**OL2 (Oleosin 20.3 kDa) in Arabidopsis thaliana**

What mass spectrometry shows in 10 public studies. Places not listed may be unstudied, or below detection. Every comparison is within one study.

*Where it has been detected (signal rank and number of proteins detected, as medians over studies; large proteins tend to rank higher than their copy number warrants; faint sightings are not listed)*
dry seed  no. 7 of 2800 (1 study)
seed  no. 22 of 4400 (2 studies, 10 to 35)
whole plant  no. 2800 of 4600 (1 study)

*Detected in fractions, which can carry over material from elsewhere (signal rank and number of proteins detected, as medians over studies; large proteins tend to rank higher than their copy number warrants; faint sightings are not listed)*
seed, polysomes  no. 12 of 5300 (1 study)
seed, monosomes  no. 29 of 6300 (1 study)

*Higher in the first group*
gnat7 knockout vs wild type, in rosette leaves of 7-week-old Arabidopsis thaliana Col-0 plants grown in short days: 2.6x (n=4)
imbibed (48 h) vs after-ripened seeds, monosomal fraction, in seeds of Arabidopsis thaliana accession Cvi-0: 2.6x (n=3)
Cvi-0 vs Col-0, imbibed seeds, monosomal fraction, in seeds of Arabidopsis thaliana accession Cvi-0 vs seeds of Arabidopsis thaliana accession Col-0: 3.7x (n=3)
Cvi-0 vs Col-0, imbibed seeds, polysomal fraction, in seeds of Arabidopsis thaliana accession Cvi-0 vs seeds of Arabidopsis thaliana accession Col-0: 3x (n=3)
lon1-1 mutant vs wild type Col-0, in 8-day-old dark-grown seedlings of Arabidopsis thaliana: 1.9x (n=3)

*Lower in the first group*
imbibed (48 h) vs freshly harvested seeds, polysomal fraction, in seeds of Arabidopsis thaliana accession Col-0: 5.1x (n=3)
24 h white light vs 0 h (etiolated), in whole seedlings of Arabidopsis thaliana Col-0 grown 3 days in the dark: 3.5x (n=3)
48 h white light vs 0 h (etiolated), in whole seedlings of Arabidopsis thaliana Col-0 grown 3 days in the dark: 15x (n=3)
72 h white light vs 0 h (etiolated), in whole seedlings of Arabidopsis thaliana Col-0 grown 3 days in the dark: 26x (n=3)
96 h white light vs 0 h (etiolated), in whole seedlings of Arabidopsis thaliana Col-0 grown 3 days in the dark: 23x (n=3)
heterozygous uS10c deletion vs wild type, in 3-day-old Arabidopsis thaliana seedlings: 3.7x (n=3)

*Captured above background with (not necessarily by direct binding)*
3HA-FBW2 pull-down vs Col-0 control, in anti-HA immunoprecipitates from Arabidopsis thaliana seedlings: 4.6x (n=4)